## Cytochrome P450 3A29 (CYP3A29), Sus scrofa

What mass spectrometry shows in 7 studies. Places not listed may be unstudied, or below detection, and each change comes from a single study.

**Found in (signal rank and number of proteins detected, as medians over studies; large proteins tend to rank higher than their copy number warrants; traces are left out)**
* liver | rank 260 of 1900 (1 study)
* jejunum | rank 570 of 3500 (1 study)
* liver | rank 400 of 1500 (1 study)
* duodenum | rank 700 of 3500 (1 study)
* stomach pylorus | rank 1200 of 3000 (1 study)
* jejunum | rank 870 of 1300 (1 study)
* pancreas | rank 2300 of 6900 (1 study)
* ileum | rank 1600 of 3300 (1 study)
* proximal colon | rank 1900 of 3500 (1 study)
* pancreatic ductal organoids | rank 3500 of 8300 (1 study)

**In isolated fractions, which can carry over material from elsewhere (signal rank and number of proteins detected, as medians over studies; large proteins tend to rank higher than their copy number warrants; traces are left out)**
* liver, microsomes | rank 290 of 1800 (1 study)